# Ssh2 Protein phosphatase Slingshot homolog 2 in Mus musculus

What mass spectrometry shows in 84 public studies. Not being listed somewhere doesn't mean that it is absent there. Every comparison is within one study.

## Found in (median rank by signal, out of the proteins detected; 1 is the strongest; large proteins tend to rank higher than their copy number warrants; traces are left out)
round spermatids; #610 of 6100 (2 studies, 160 to 1100)
testis; #1300 of 5900 (7 studies, 160 to 4700)
spermatocytes; #1600 of 7000 (1 study)
peritoneal mast cells; #1400 of 4700 (1 study)
peritoneal exudate cells; #1400 of 4700 (1 study)
primary neurons; #2200 of 9200 (1 study)
peritoneal macrophages; #2100 of 6800 (1 study)
cortical neurons (Mus musculus with West Nile virus); #1800 of 4800 (1 study)
fetal liver HSPCs; #1700 of 3800 (1 study)
cortical neurons; #2200 of 6000 (5 studies, 1700 to 4100)
bone marrow neutrophils; #2100 of 4200 (1 study)
neocortex; #2300 of 5100 (1 study)
B cells; #2700 of 6800 (2 studies, 2100 to 3300)
lymph node T cells; #2800 of 7000 (1 study)
embryonic cerebral cortex; #2500 of 5300 (1 study)
cerebral cortex; #3100 of 7500 (2 studies, 3000 to 3200)
Th2 cells; #3100 of 7200 (1 study)
spermatogonia; #3000 of 5900 (2 studies, 2900 to 3200)
mast cells; #3200 of 6600 (1 study)
blood myeloid cells; #3100 of 6000 (1 study)
hippocampus; #3600 of 7700 (3 studies, 3400 to 4600)
hippocampal neurons; #3800 of 8000 (1 study)
spleen; #3800 of 7600 (2 studies, 2600 to 4900)
striatum; #3600 of 7000 (2 studies, 3000 to 4200)
brain; #4000 of 8000 (6 studies, 3500 to 5300)
naive CD4+ T cells; #3100 of 4500 (1 study)
retina; #3900 of 7300 (1 study)
spleen B cells; #3600 of 5900 (2 studies, 3300 to 3900)
iKras PDAC cells; #3400 of 5100 (1 study)
midbrain; #3400 of 5100 (1 study)
colon epithelial cells; #4100 of 7300 (2 studies, 3700 to 4400)
bone marrow inflammatory monocytes; #3900 of 6700 (1 study)
NIH-3T3 cells; #3800 of 5700 (1 study)
Th17 cells; #3900 of 6000 (1 study)
CD4+ T cells; #4300 of 7100 (2 studies, 4100 to 4500)
Hepa 1-6 cells; #4500 of 7800 (1 study)
thalamus; #5000 of 8800 (1 study)
thymus; #4700 of 8000 (1 study)
forearm bone; #4300 of 6400 (1 study)
prefrontal cortex; #4300 of 6400 (1 study)
hypothalamus; #4200 of 6000 (1 study)
CD8+ T cells; #4600 of 7100 (3 studies, 3300 to 4700)
liver; #4900 of 8000 (2 studies, 3100 to 6700)
blood progenitor cells; #5000 of 8300 (1 study)
IMG microglial cells; #5100 of 8300 (1 study)
embryo head; #5000 of 7400 (1 study)
colon; #5800 of 9400 (2 studies, 4600 to 7000)
bone marrow-derived macrophages; #5400 of 7800 (1 study)
lung; #6700 of 9700 (1 study)

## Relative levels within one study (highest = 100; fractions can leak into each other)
dorsal root ganglion 100, dorsal spinal cord 12
fractions of neural stem cells: cytosol 100, whole 60, nucleus 27

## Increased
TLR9 ligand added vs none, in wild-type B cells stimulated with anti-IgM and anti-CD40 [splenic CD23+ B cells from mice, purified and stimulated in vitro]: 1.4-fold (n=4)
TLR9 ligand added vs none, in Rock1 knockout B cells stimulated with anti-IgM and anti-CD40 [splenic CD23+ B cells from mice, purified and stimulated in vitro]: 1.5-fold (n=4)
quizartinib (24 h) vs untreated [mouse Ba/F3 cells expressing FLT3-ITD with the insertion in the tyrosine kinase domain]: 1.6-fold (n=4)
mTOR inhibitor (5 days) vs normal E4.5 [single pre-implantation mouse embryos]: 3-fold (n=4)
PD184352 (2 uM) vs no inhibitor, both GP33-stimulated for 24 h [CD8 T cells sorted from lymph nodes of P14 TCR-transgenic mice after in vitro peptide stimulation]: 1.5-fold (n=3)
DSS colitis day 10 vs healthy [decellularized extracellular matrix of colon from mice]: 1.7-fold (n=5)
wild-type C. rodentium-attached cells (6 dpi) vs uninfected [EpCAM+ colonic epithelial cells sorted from distal colon of C57BL/6 mice]: 1.6-fold (n=3)
CRM12 C. rodentium-attached cells (6 dpi) vs uninfected [EpCAM+ colonic epithelial cells sorted from distal colon of C57BL/6 mice]: 1.4-fold (n=3)
E15.5 vs E14 [neocortex lysate of CD-1 mice]: 2.9-fold (n=3)
early diplotene vs late pachytene spermatocytes [sorted male germ cells from mouse testis]: 1.5-fold (n=3)
4 weeks vs 1 week of age [spleen of C57BL/6J mice]: 2.8-fold (n=10)

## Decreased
activated vs naive [primary B cells from mouse lymph nodes]: 5.3-fold (n=3)
LPS and IL-4 (24 h) vs naive [CD19+ B cells sorted from lymph nodes of adult C57BL/6 mice]: 2.2-fold (n=3)
anti-CD40 (40 h) vs naive [B cells purified from lymph nodes of adult C57BL/6 mice]: 2.3-fold (n=3)
anti-CD40 + IL-4 (40 h) vs naive [B cells purified from lymph nodes of adult C57BL/6 mice]: 1.8-fold (n=3)
anti-IgM (40 h) vs naive [B cells purified from lymph nodes of adult C57BL/6 mice]: 2.2-fold (n=3)
anti-IgM + anti-CD40 (40 h) vs naive [B cells purified from lymph nodes of adult C57BL/6 mice]: 3.6-fold (n=3); this study has 2 more such comparisons
4 weeks vs 1 week of age [brain of C57BL/6J mice]: 1.7-fold (n=9)
CD3/CD28 activation for 24 h vs non-stimulated, empty vector [primary CD4+ T cells from mice transduced with an empty vector]: 1.6-fold (n=4)
CD3/CD28 activation for 48 h vs non-stimulated, empty vector [primary CD4+ T cells from mice transduced with an empty vector]: 2.6-fold (n=4)
Pam3CSK4 priming then transfected Kdo2-lipid A vs untreated [immortalized bone-marrow-derived macrophages from mice]: quantified only in Untreated (n=3)
round spermatids vs late diplotene spermatocytes [sorted male germ cells from mouse testis]: 1.6-fold (n=3)
NHWD870 (4 mg/kg, 3 weeks) vs untreated [testis of six-week-old male C57 mice]: 1.5-fold (n=3)

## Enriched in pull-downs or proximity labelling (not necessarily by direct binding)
GFP-Eps8 pull-down vs GFP alone, both untreated [anti-GFP pull-downs from mouse CAD cells]: quantified only in Eps8 untreated (n=5)
GFP-Eps8 pull-down vs GFP alone, both treated with 50 µM CK-666 for 1 h [anti-GFP pull-downs from mouse CAD cells]: quantified only in Eps8 CK-666 (n=5)

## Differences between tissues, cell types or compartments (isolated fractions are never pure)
dorsal spinal cord vs dorsal root ganglia [Mus musculus]: 8.5-fold lower (n=6)
nucleus vs cytosol [mouse neural stem cells]: 3.7-fold lower (n=4)

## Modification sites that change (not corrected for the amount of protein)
S36 phosphorylation (Q5SW75): MEK inhibitor vs DMSO [mouse Ba/F3 pro-B cells expressing JAK2 V617F]: 2.4-fold higher (n=4)
S461 phosphorylation (Q5SW75): JAK2 V617F vs wild-type JAK2, both untreated [mouse Ba/F3 pro-B cells expressing JAK2]: 2.6-fold lower (n=4)
S461 phosphorylation (Q5SW75): ruxolitinib and EPO vs EPO alone, wild-type JAK2 [mouse Ba/F3 pro-B cells expressing JAK2]: 1.7-fold lower (n=4)
S461 phosphorylation (Q5SW75): TrkC D240A;D242A knock-in vs wild type [cortex of 4-6 week-old mice]: 1.5-fold lower (n=4)
S461 phosphorylation (Q5SW75): long-acting glucagon analogue vs vehicle, chow diet [liver of mice]: 2-fold lower (n=4)
S466 phosphorylation (Q5SW75): JAK2 V617F vs wild-type JAK2, both untreated [mouse Ba/F3 pro-B cells expressing JAK2]: 1.6-fold lower (n=4)
S466 phosphorylation (Q5SW75): ruxolitinib and EPO vs EPO alone, wild-type JAK2 [mouse Ba/F3 pro-B cells expressing JAK2]: 2.4-fold lower (n=4)